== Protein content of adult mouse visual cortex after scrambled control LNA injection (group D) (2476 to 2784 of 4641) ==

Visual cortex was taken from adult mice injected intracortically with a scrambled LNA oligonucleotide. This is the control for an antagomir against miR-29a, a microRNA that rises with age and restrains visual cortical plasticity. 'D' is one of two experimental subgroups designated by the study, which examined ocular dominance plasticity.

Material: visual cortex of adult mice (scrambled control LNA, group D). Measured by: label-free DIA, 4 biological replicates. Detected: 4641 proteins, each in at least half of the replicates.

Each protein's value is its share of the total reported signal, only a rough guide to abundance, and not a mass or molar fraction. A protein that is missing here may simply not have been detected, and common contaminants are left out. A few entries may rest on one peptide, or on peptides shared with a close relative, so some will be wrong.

rank,gene name,accession,protein,amount (ppm),seen in
2476,Stum,Q0VBF8,Protein stum homolog,40,4/4
2477,Kcnb1,Q03717,Potassium voltage-gated channel subfamily B member 1,40,4/4
2478,Farsa,Q8C0C7,Phenylalanine--tRNA ligase alpha subunit,40,4/4
2479,Anxa11,P97384,Annexin A11,40,4/4
2480,Elmo2,Q8BHL5,Engulfment and cell motility protein 2,40,4/4
2481,Rab4a,P56371,Ras-related protein Rab-4A,40,4/4
2482,Slc7a1,Q09143,High affinity cationic amino acid transporter 1,40,4/4
2483,Armc10,Q9D0L7,Armadillo repeat-containing protein 10,40,4/4
2484,Asl,Q91YI0,Argininosuccinate lyase,40,4/4
2485,Tom1,O88746,Target of Myb1 membrane trafficking protein,40,4/4
2486,Abcb1a,P21447,ATP-dependent translocase ABCB1,40,4/4
2487,Gss,P51855,Glutathione synthetase,40,4/4
2488,Inpp1,P49442,Inositol polyphosphate 1-phosphatase,40,4/4
2489,Plxnb1,Q8CJH3,Plexin-B1,40,4/4
2490,Exoc1,Q8R3S6,Exocyst complex component 1,40,4/4
2491,Fgb,Q8K0E8,Fibrinogen beta chain,40,4/4
2492,Fn3krp,Q8K274,Ketosamine-3-kinase,40,4/4
2493,Tmem121b,Q99MX7,Transmembrane protein 121B,40,4/4
2494,Flna,Q8BTM8,Filamin-A,39,4/4
2495,Msi2,Q920Q6,RNA-binding protein Musashi homolog 2,39,4/4
2496,Hsd17b8,P50171,(3R)-3-hydroxyacyl-CoA dehydrogenase,39,4/4
2497,Slc25a51,Q5HZI9,Mitochondrial nicotinamide adenine dinucleotide transporter SLC25A51,39,4/4
2498,Trio,Q0KL02,Triple functional domain protein,39,4/4
2499,Psme2,P97372,Proteasome activator complex subunit 2,39,4/4
2500,Ckap4,Q8BMK4,Cytoskeleton-associated protein 4,39,4/4
2501,Osbpl8,B9EJ86,Oxysterol-binding protein-related protein 8,39,4/4
2502,Ca8,P28651,Carbonic anhydrase-related protein,39,4/4
2503,Ttc9,Q3V038,Tetratricopeptide repeat protein 9A,39,4/4
2504,Sez6l,Q6P1D5,Seizure 6-like protein,39,4/4
2505,Sf3a3,Q9D554,Splicing factor 3A subunit 3,39,4/4
2506,Eif3i,Q9QZD9,Eukaryotic translation initiation factor 3 subunit I,39,4/4
2507,Myadm,O35682,Myeloid-associated differentiation marker,39,4/4
2508,Rmdn3,Q3UJU9,Regulator of microtubule dynamics protein 3,39,4/4
2509,Iscu,Q9D7P6,Iron-sulfur cluster assembly enzyme ISCU,39,4/4
2510,Arfgef3,Q3UGY8,Brefeldin A-inhibited guanine nucleotide-exchange protein 3,39,4/4
2511,Rab8b,P61028,Ras-related protein Rab-8B,39,4/4
2512,Isoc2a,P85094,Isochorismatase domain-containing protein 2A,39,4/4
2513,Pgs1,Q8BHF7,"CDP-diacylglycerol--glycerol-3-phosphate 3-phosphatidyltransferase, mitochondrial",39,4/4
2514,Hdhd3,Q9CYW4,Haloacid dehalogenase-like hydrolase domain-containing protein 3,39,4/4
2515,Stk32c,Q8QZV4,Serine/threonine-protein kinase 32C,39,4/4
2516,Pdk2,Q9JK42,"[Pyruvate dehydrogenase (acetyl-transferring)] kinase isozyme 2, mitochondrial",39,4/4
2517,Plcg1,Q62077,"1-phosphatidylinositol 4,5-bisphosphate phosphodiesterase gamma-1",39,4/4
2518,Emc1,Q8C7X2,ER membrane protein complex subunit 1,39,4/4
2519,Pcbp3,P57722,Poly(rC)-binding protein 3,39,4/4
2520,Dcps,Q9DAR7,m7GpppX diphosphatase,39,4/4
2521,Wdr48,Q8BH57,WD repeat-containing protein 48,39,4/4
2522,Sgsm1,Q8BPQ7,Small G protein signaling modulator 1,39,4/4
2523,Scn8a,Q9WTU3,Sodium channel protein type 8 subunit alpha,39,4/4
2524,Lpgat1,Q91YX5,Acyl-CoA:lysophosphatidylglycerol acyltransferase 1,39,4/4
2525,Plcl1,Q3USB7,Inactive phospholipase C-like protein 1,39,4/4
2526,Agap1,Q8BXK8,"Arf-GAP with GTPase, ANK repeat and PH domain-containing protein 1",39,4/4
2527,Smc2,Q8CG48,Structural maintenance of chromosomes protein 2,39,4/4
2528,Itsn1,Q9Z0R4,Intersectin-1,39,4/4
2529,Vip,P32648,VIP peptides,39,4/4
2530,Atl2,Q6PA06,Atlastin-2,39,4/4
2531,Reep1,Q8BGH4,Receptor expression-enhancing protein 1,39,4/4
2532,Rcc2,Q8BK67,Protein RCC2,39,4/4
2533,Pkig,O70139,cAMP-dependent protein kinase inhibitor gamma,38,4/4
2534,Jpt1,P97825,Jupiter microtubule associated homolog 1,38,4/4
2535,Dtymk,P97930,Thymidylate kinase,38,4/4
2536,Elp1,Q7TT37,Elongator complex protein 1,38,4/4
2537,Vcpip1,Q8CDG3,Deubiquitinating protein VCPIP1,38,4/4
2538,mt-Nd2,P03893,NADH-ubiquinone oxidoreductase chain 2,38,4/4
2539,Ube3a,O08759,Ubiquitin-protein ligase E3A,38,4/4
2540,Magi1,Q6RHR9,"Membrane-associated guanylate kinase, WW and PDZ domain-containing protein 1",38,4/4
2541,Gga3,Q8BMI3,ADP-ribosylation factor-binding protein GGA3,38,4/4
2542,Slc9a1,Q61165,Sodium/hydrogen exchanger 1,38,4/4
2543,Tacc1,Q6Y685,Transforming acidic coiled-coil-containing protein 1,38,4/4
2544,Dnajb1,Q9QYJ3,DnaJ homolog subfamily B member 1,38,4/4
2545,Tial1,P70318,Nucleolysin TIAR,38,4/4
2546,Ddi2,A2ADY9,Protein DDI1 homolog 2,38,4/4
2547,Hmgcs1,Q8JZK9,"Hydroxymethylglutaryl-CoA synthase, cytoplasmic",38,4/4
2548,Nt5c3b,Q3UFY7,7-methylguanosine phosphate-specific 5'-nucleotidase,38,4/4
2549,Myl4,P09541,Myosin light chain 4,38,4/4
2550,Arhgap26,Q6ZQ82,Rho GTPase-activating protein 26,38,4/4
2551,Dad1,P61804,Dolichyl-diphosphooligosaccharide--protein glycosyltransferase subunit DAD1,38,4/4
2552,Gipc1,Q9Z0G0,PDZ domain-containing protein GIPC1,38,4/4
2553,Exoc5,Q3TPX4,Exocyst complex component 5,38,4/4
2554,Srgap2,Q91Z67,SLIT-ROBO Rho GTPase-activating protein 2,38,4/4
2555,Dnajb2,Q9QYI5,DnaJ homolog subfamily B member 2,38,4/4
2556,Dnajb11,Q99KV1,DnaJ homolog subfamily B member 11,38,4/4
2557,Pde6d,O55057,"Retinal rod rhodopsin-sensitive cGMP 3',5'-cyclic phosphodiesterase subunit delta",38,4/4
2558,Nenf,Q9CQ45,Neudesin,38,4/4
2559,Akt1,P31750,RAC-alpha serine/threonine-protein kinase,38,4/4
2560,Mug1,P28665,Murinoglobulin-1,38,4/4
2561,Fam241b,Q9D882,Protein FAM241B,38,4/4
2562,Dip2a,Q8BWT5,Disco-interacting protein 2 homolog A,38,4/4
2563,Mdp1,Q9D967,Magnesium-dependent phosphatase 1,38,4/4
2564,Atxn2l,Q7TQH0,Ataxin-2-like protein,38,4/4
2565,Rabep1,O35551,Rab GTPase-binding effector protein 1,37,4/4
2566,Nap1l5,Q9JJF0,Nucleosome assembly protein 1-like 5,37,4/4
2567,Uba6,Q8C7R4,Ubiquitin-like modifier-activating enzyme 6,37,4/4
2568,Snu13,Q9D0T1,NHP2-like protein 1,37,4/4
2569,Cntn4,Q69Z26,Contactin-4,37,4/4
2570,Htra2,Q9JIY5,"Serine protease HTRA2, mitochondrial",37,4/4
2571,Emb,P21995,Embigin,37,4/4
2572,Ipo9,Q91YE6,Importin-9,37,4/4
2573,Dnajb4,Q9D832,DnaJ homolog subfamily B member 4,37,4/4
2574,Gfod1,Q3UHD2,Glucose-fructose oxidoreductase domain-containing protein 1,37,4/4
2575,Abcb11,Q9QY30,Bile salt export pump,37,4/4
2576,Ubl5,Q9EPV8,Ubiquitin-like protein 5,37,4/4
2577,Ap1s2,Q9DB50,AP-1 complex subunit sigma-2,37,4/4
2578,Cnn3,Q9DAW9,Calponin-3,37,4/4
2579,Nedd4,P46935,E3 ubiquitin-protein ligase NEDD4,37,4/4
2580,Prr7,Q3V0I2,Proline-rich protein 7,37,4/4
2581,Hsd17b11,Q9EQ06,Estradiol 17-beta-dehydrogenase 11,37,4/4
2582,Sqstm1,Q64337,Sequestosome-1,37,4/4
2583,Dagla,Q6WQJ1,Diacylglycerol lipase-alpha,37,4/4
2584,Camsap3,Q80VC9,Calmodulin-regulated spectrin-associated protein 3,37,4/4
2585,Rbm14,Q8C2Q3,RNA-binding protein 14,37,4/4
2586,Hnrnpf,Q9Z2X1,Heterogeneous nuclear ribonucleoprotein F,37,4/4
2587,Sec61b,Q9CQS8,Protein transport protein Sec61 subunit beta,37,4/4
2588,Acss1,Q99NB1,"Acetyl-coenzyme A synthetase 2-like, mitochondrial",37,4/4
2589,Brox,Q8K2Q7,BRO1 domain-containing protein BROX,37,4/4
2590,Rbbp4,Q60972,Histone-binding protein RBBP4,37,4/4
2591,Plcxd3,Q8BLJ3,PI-PLC X domain-containing protein 3,37,4/4
2592,Trappc2l,Q9JME7,Trafficking protein particle complex subunit 2-like protein,37,4/4
2593,Ssbp1,Q9CYR0,"Single-stranded DNA-binding protein, mitochondrial",36,4/4
2594,Cox6a2,P43023,"Cytochrome c oxidase subunit 6A2, mitochondrial",36,4/4
2595,Rgs20,Q9QZB1,Regulator of G-protein signaling 20,36,4/4
2596,Fuom,Q8R2K1,Fucose mutarotase,36,4/4
2597,Itgb1,P09055,Integrin beta-1,36,4/4
2598,Iglon5,Q8HW98,IgLON family member 5,36,4/4
2599,Prrt1,O35449,Proline-rich transmembrane protein 1,36,4/4
2600,Rasgrf2,P70392,Ras-specific guanine nucleotide-releasing factor 2,36,4/4
2601,Arhgap23,Q69ZH9,Rho GTPase-activating protein 23,36,4/4
2602,Q91V76,Q91V76,Ester hydrolase C11orf54 homolog,36,4/4
2603,Zfr,O88532,Zinc finger RNA-binding protein,36,4/4
2604,Clcn6,O35454,H(+)/Cl(-) exchange transporter 6,36,4/4
2605,Prp4k,Q61136,Serine/threonine-protein kinase PRP4 homolog,36,4/4
2606,Mrps23,Q8VE22,Small ribosomal subunit protein mS23,36,4/4
2607,Npy,P57774,Pro-neuropeptide Y,36,4/4
2608,Pwwp2a,Q69Z61,PWWP domain-containing protein 2A,36,4/4
2609,Copb2,O55029,Coatomer subunit beta',36,4/4
2610,Gyg1,Q9R062,Glycogenin-1,36,4/4
2611,Nucks1,Q80XU3,Nuclear ubiquitous casein and cyclin-dependent kinase substrate 1,36,4/4
2612,Plaa,P27612,Phospholipase A-2-activating protein,36,4/4
2613,Arhgap35,Q91YM2,Rho GTPase-activating protein 35,36,4/4
2614,Kiaa1671,Q8BRV5,Uncharacterized protein KIAA1671,36,4/4
2615,Ephx1,Q9D379,Epoxide hydrolase 1,36,4/4
2616,Acbd6,Q9D061,Acyl-CoA-binding domain-containing protein 6,36,4/4
2617,Col4a1,P02463,Collagen alpha-1(IV) chain,36,4/4
2618,Slc25a46,Q9CQS4,Mitochondrial outer membrane protein SLC25A46,36,4/4
2619,Morc1,Q9WVL5,MORC family CW-type zinc finger protein 1,36,4/4
2620,Ccdc136,Q3TVA9,Coiled-coil domain-containing protein 136,36,4/4
2621,Ptpn23,Q6PB44,Tyrosine-protein phosphatase non-receptor type 23,36,4/4
2622,Extl2,Q9ES89,Exostosin-like 2,36,4/4
2623,Pdp1,Q3UV70,"[Pyruvate dehydrogenase [acetyl-transferring]]-phosphatase 1, mitochondrial",36,4/4
2624,Sra1,Q80VJ2,Steroid receptor RNA activator 1,36,4/4
2625,Lzic,Q8K3C3,Protein LZIC,36,4/4
2626,Xkr5,Q5GH66,XK-related protein 5,36,4/4
2627,Q9CPS8,Q9CPS8,Small membrane A-kinase anchor protein,36,4/4
2628,Aprt,P08030,Adenine phosphoribosyltransferase,36,4/4
2629,Ranbp3,Q9CT10,Ran-binding protein 3,36,4/4
2630,Necab1,Q8BG18,N-terminal EF-hand calcium-binding protein 1,35,4/4
2631,Ccdc22,Q9JIG7,Coiled-coil domain-containing protein 22,35,4/4
2632,Fam114a2,Q8VE88,Protein FAM114A2,35,4/4
2633,Oscp1,Q8BHW2,Protein OSCP1,35,4/4
2634,Bbln,P58686,Bublin coiled-coil protein,35,4/4
2635,Mrps34,Q9JIK9,Small ribosomal subunit protein mS34,35,4/4
2636,Kpna1,Q60960,Importin subunit alpha-5,35,4/4
2637,Plxna1,P70206,Plexin-A1,35,4/4
2638,Map3k5,O35099,Mitogen-activated protein kinase kinase kinase 5,35,4/4
2639,Gmppb,Q8BTZ7,Mannose-1-phosphate guanylyltransferase catalytic subunit beta,35,4/4
2640,Clmn,Q8C5W0,Calmin,35,4/4
2641,Smarce1,O54941,SWI/SNF-related matrix-associated actin-dependent regulator of chromatin subfamily E member 1,35,4/4
2642,Ak2,Q9WTP6,"Adenylate kinase 2, mitochondrial",35,4/4
2643,Prkaa1,Q5EG47,5'-AMP-activated protein kinase catalytic subunit alpha-1,35,4/4
2644,Ocrl,Q6NVF0,Inositol polyphosphate 5-phosphatase OCRL,35,4/4
2645,Chmp6,P0C0A3,Charged multivesicular body protein 6,35,4/4
2646,Fermt2,Q8CIB5,Fermitin family homolog 2,35,4/4
2647,Tmem256,Q5F285,Transmembrane protein 256,35,4/4
2648,Pkia,P63248,cAMP-dependent protein kinase inhibitor alpha,35,4/4
2649,Wnk2,Q3UH66,Serine/threonine-protein kinase WNK2,35,4/4
2650,Ube2d1,P61080,Ubiquitin-conjugating enzyme E2 D1,35,4/4
2651,Mtmr1,Q9Z2C4,Phosphatidylinositol-3-phosphate phosphatase MTMR1,35,4/4
2652,Cope,O89079,Coatomer subunit epsilon,35,4/4
2653,Fkbp1b,Q9Z2I2,Peptidyl-prolyl cis-trans isomerase FKBP1B,35,4/4
2654,Rock1,P70335,Rho-associated protein kinase 1,35,4/4
2655,Emc2,Q9CRD2,ER membrane protein complex subunit 2,35,4/4
2656,FAM120A,Q6A0A9,Constitutive coactivator of PPAR-gamma-like protein 1,35,4/4
2657,Zbtb8os,Q505B7,Protein archease,35,4/4
2658,Cacna1a,P97445,Voltage-dependent P/Q-type calcium channel subunit alpha-1A,35,4/4
2659,Hcfc1,Q61191,Host cell factor 1,35,4/4
2660,Exosc10,P56960,Exosome complex component 10,35,4/4
2661,Armc1,Q9D7A8,Armadillo repeat-containing protein 1,35,4/4
2662,Chl1,P70232,Neural cell adhesion molecule L1-like protein,34,4/4
2663,Msra,Q9D6Y7,Mitochondrial peptide methionine sulfoxide reductase,34,4/4
2664,Dhrs7,Q9CXR1,Dehydrogenase/reductase SDR family member 7,34,4/4
2665,Nop58,Q6DFW4,Nucleolar protein 58,34,4/4
2666,Gmppa,Q922H4,Mannose-1-phosphate guanylyltransferase regulatory subunit alpha,34,4/4
2667,Ppm1g,Q61074,Protein phosphatase 1G,34,4/4
2668,Kif5a,P33175,Kinesin heavy chain isoform 5A,34,4/4
2669,Dbndd2,Q9CRD4,Dysbindin domain-containing protein 2,34,4/4
2670,Rab9a,Q9R0M6,Ras-related protein Rab-9A,34,4/4
2671,Pcbp4,P57724,Poly(rC)-binding protein 4,34,4/4
2672,Cryzl1,Q921W4,Quinone oxidoreductase-like protein 1,34,4/4
2673,Map7d2,A2AG50,MAP7 domain-containing protein 2,34,4/4
2674,Snrnp40,Q6PE01,U5 small nuclear ribonucleoprotein 40 kDa protein,34,4/4
2675,Gtpbp1,O08582,GTP-binding protein 1,34,4/4
2676,Mesd,Q9ERE7,LRP chaperone MESD,34,4/4
2677,Anxa4,P97429,Annexin A4,34,4/4
2678,Pde4c,Q3UEI1,"3',5'-cyclic-AMP phosphodiesterase 4C",34,3/4
2679,Dtnb,O70585,Dystrobrevin beta,34,4/4
2680,Mogs,Q80UM7,Mannosyl-oligosaccharide glucosidase,34,4/4
2681,Vps16,Q920Q4,Vacuolar protein sorting-associated protein 16 homolog,34,4/4
2682,Ncln,Q8VCM8,BOS complex subunit NCLN,34,4/4
2683,Astl,Q6HA09,Astacin-like metalloendopeptidase,34,4/4
2684,Nt5c2,Q3V1L4,Cytosolic purine 5'-nucleotidase,34,4/4
2685,Spryd4,Q91WK1,SPRY domain-containing protein 4,34,4/4
2686,Kcnj10,Q9JM63,ATP-sensitive inward rectifier potassium channel 10,33,4/4
2687,Lamtor2,Q9JHS3,Ragulator complex protein LAMTOR2,33,4/4
2688,Tmed2,Q9R0Q3,Transmembrane emp24 domain-containing protein 2,33,4/4
2689,Ppp2cb,P62715,Serine/threonine-protein phosphatase 2A catalytic subunit beta isoform,33,4/4
2690,Gnb4,P29387,Guanine nucleotide-binding protein subunit beta-4,33,4/4
2691,C3,P01027,Complement C3,33,4/4
2692,Ube3c,Q80U95,Ubiquitin-protein ligase E3C,33,4/4
2693,Col1a2,Q01149,Collagen alpha-2(I) chain,33,4/4
2694,Surf4,Q64310,Surfeit locus protein 4,33,4/4
2695,Ksr1,Q61097,Kinase suppressor of Ras 1,33,4/4
2696,Pcnp,Q6P8I4,PEST proteolytic signal-containing nuclear protein,33,4/4
2697,Mrpl21,Q9D1N9,Large ribosomal subunit protein bL21m,33,4/4
2698,Capn5,O08688,Calpain-5,33,4/4
2699,Pde4a,O89084,"3',5'-cyclic-AMP phosphodiesterase 4A",33,4/4
2700,Endog,O08600,"Endonuclease G, mitochondrial",33,4/4
2701,Mapk8ip3,Q9ESN9,C-Jun-amino-terminal kinase-interacting protein 3,33,4/4
2702,Usp46,P62069,Ubiquitin carboxyl-terminal hydrolase 46,33,4/4
2703,Eci2,Q9WUR2,Enoyl-CoA delta isomerase 2,33,4/4
2704,Fn3k,Q9ER35,Fructosamine-3-kinase,33,4/4
2705,Osbp,Q3B7Z2,Oxysterol-binding protein 1,33,4/4
2706,Rras2,P62071,Ras-related protein R-Ras2,33,4/4
2707,Apoa2,P09813,Apolipoprotein A-II,33,4/4
2708,Habp4,Q9JKS5,Intracellular hyaluronan-binding protein 4,33,4/4
2709,Bckdha,P50136,"2-oxoisovalerate dehydrogenase subunit alpha, mitochondrial",33,4/4
2710,Hspg2,Q05793,Basement membrane-specific heparan sulfate proteoglycan core protein,33,4/4
2711,Snrpf,P62307,Small nuclear ribonucleoprotein F,33,4/4
2712,Pef1,Q8BFY6,Peflin,33,4/4
2713,Selenof,Q9ERR7,Selenoprotein F,33,4/4
2714,Stt3a,P46978,Dolichyl-diphosphooligosaccharide--protein glycosyltransferase subunit STT3A,33,4/4
2715,Plcd1,Q8R3B1,"1-phosphatidylinositol 4,5-bisphosphate phosphodiesterase delta-1",33,4/4
2716,Cpeb2,Q812E0,Cytoplasmic polyadenylation element-binding protein 2,33,4/4
2717,Cpped1,Q8BFS6,Serine/threonine-protein phosphatase CPPED1,33,4/4
2718,Nr3c2,Q8VII8,Mineralocorticoid receptor,33,3/4
2719,Pak2,Q8CIN4,Serine/threonine-protein kinase PAK 2,32,4/4
2720,Sephs1,Q8BH69,"Selenide, water dikinase 1",32,4/4
2721,Ppm1f,Q8CGA0,Protein phosphatase 1F,32,4/4
2722,Ipcef1,Q5DU31,Interactor protein for cytohesin exchange factors 1,32,4/4
2723,Ctsz,Q9WUU7,Cathepsin Z,32,4/4
2724,Ptcd3,Q14C51,Small ribosomal subunit protein mS39,32,4/4
2725,Ehd4,Q9EQP2,EH domain-containing protein 4,32,4/4
2726,Kif3a,P28741,Kinesin-like protein KIF3A,32,4/4
2727,Ndufaf7,Q9CWG8,"Protein arginine methyltransferase NDUFAF7, mitochondrial",32,4/4
2728,Arhgef12,Q8R4H2,Rho guanine nucleotide exchange factor 12,32,4/4
2729,Sorbs1,Q62417,Sorbin and SH3 domain-containing protein 1,32,4/4
2730,Nup88,Q8CEC0,Nuclear pore complex protein Nup88,32,4/4
2731,Ralbp1,Q62172,RalA-binding protein 1,32,4/4
2732,Dpp8,Q80YA7,Dipeptidyl peptidase 8,32,4/4
2733,Dynlt3,P56387,Dynein light chain Tctex-type 3,32,4/4
2734,Mpdu1,Q9R0Q9,Mannose-P-dolichol utilization defect 1 protein,32,4/4
2735,Apbb1,Q9QXJ1,Amyloid beta precursor protein binding family B member 1,32,4/4
2736,Ndufaf3,Q9JKL4,NADH dehydrogenase [ubiquinone] 1 alpha subcomplex assembly factor 3,32,4/4
2737,Trappc10,Q3TLI0,Trafficking protein particle complex subunit 10,32,4/4
2738,Rab33a,P97950,Ras-related protein Rab-33A,32,4/4
2739,Rptor,Q8K4Q0,Regulatory-associated protein of mTOR,32,4/4
2740,Emc10,Q3TAS6,ER membrane protein complex subunit 10,32,4/4
2741,Ralgapa1,Q6GYP7,Ral GTPase-activating protein subunit alpha-1,32,4/4
2742,Rbm8a,Q9CWZ3,RNA-binding protein 8A,32,4/4
2743,Stard10,Q9JMD3,START domain-containing protein 10,32,4/4
2744,Ube2r2,Q6ZWZ2,Ubiquitin-conjugating enzyme E2 R2,32,4/4
2745,G3bp1,P97855,Ras GTPase-activating protein-binding protein 1,32,4/4
2746,Them6,Q80ZW2,Protein THEM6,32,4/4
2747,Dguok,Q9QX60,"Deoxyguanosine kinase, mitochondrial",32,4/4
2748,Serpina3k,P07759,Serine protease inhibitor A3K,32,4/4
2749,Itfg1,Q99KW9,T-cell immunomodulatory protein,32,4/4
2750,Lsm6,P62313,U6 snRNA-associated Sm-like protein LSm6,32,4/4
2751,Trip12,G5E870,E3 ubiquitin-protein ligase TRIP12,32,4/4
2752,Rad23a,P54726,UV excision repair protein RAD23 homolog A,32,4/4
2753,Lgi3,Q8K406,Leucine-rich repeat LGI family member 3,32,4/4
2754,Lgals1,P16045,Galectin-1,32,4/4
2755,Klhl22,Q99JN2,Kelch-like protein 22,32,4/4
2756,Pdlim5,Q8CI51,PDZ and LIM domain protein 5,32,4/4
2757,Acss2,Q9QXG4,"Acetyl-coenzyme A synthetase, cytoplasmic",32,4/4
2758,Pbdc1,Q9D0B6,Protein PBDC1,32,4/4
2759,Mlc1,Q8VHK5,Membrane protein MLC1,32,4/4
2760,Camkk1,Q8VBY2,Calcium/calmodulin-dependent protein kinase kinase 1,32,4/4
2761,Pitrm1,Q8K411,"Presequence protease, mitochondrial",32,4/4
2762,Cpsf7,Q8BTV2,Cleavage and polyadenylation specificity factor subunit 7,31,4/4
2763,Smarcc2,Q6PDG5,SWI/SNF complex subunit SMARCC2,31,4/4
2764,Tomm6,Q9CQN3,Mitochondrial import receptor subunit TOM6 homolog,31,4/4
2765,Cnih4,Q9CX13,Protein cornichon homolog 4,31,4/4
2766,Acy1,Q99JW2,Aminoacylase-1,31,4/4
2767,Mars2,Q499X9,"Methionine--tRNA ligase, mitochondrial",31,4/4
2768,Rp2,Q9EPK2,Protein XRP2,31,4/4
2769,Sart3,Q9JLI8,"Spliceosome associated factor 3, U4/U6 recycling protein",31,4/4
2770,Sf3b6,P59708,Splicing factor 3B subunit 6,31,4/4
2771,Ildr2,B5TVM2,Immunoglobulin-like domain-containing receptor 2,31,4/4
2772,Myh14,Q6URW6,Myosin-14,31,4/4
2773,Snrpa1,P57784,U2 small nuclear ribonucleoprotein A',31,4/4
2774,Osbpl6,Q8BXR9,Oxysterol-binding protein-related protein 6,31,4/4
2775,Abcg2,Q7TMS5,Broad substrate specificity ATP-binding cassette transporter ABCG2,31,4/4
2776,Nherf2,Q9JHL1,Na(+)/H(+) exchange regulatory cofactor NHE-RF2,31,4/4
2777,Fmnl2,A2APV2,Formin-like protein 2,31,4/4
2778,Pnpla8,Q8K1N1,Calcium-independent phospholipase A2-gamma,31,4/4
2779,Ca14,Q9WVT6,Carbonic anhydrase 14,31,4/4
2780,Mrps9,Q9D7N3,Small ribosomal subunit protein uS9m,31,4/4
2781,Dnajc3,Q91YW3,DnaJ homolog subfamily C member 3,31,4/4
2782,Pip4k2c,Q91XU3,Phosphatidylinositol 5-phosphate 4-kinase type-2 gamma,31,4/4
2783,Kpna3,O35344,Importin subunit alpha-4,31,4/4
2784,Rgs10,Q9CQE5,Regulator of G-protein signaling 10,31,4/4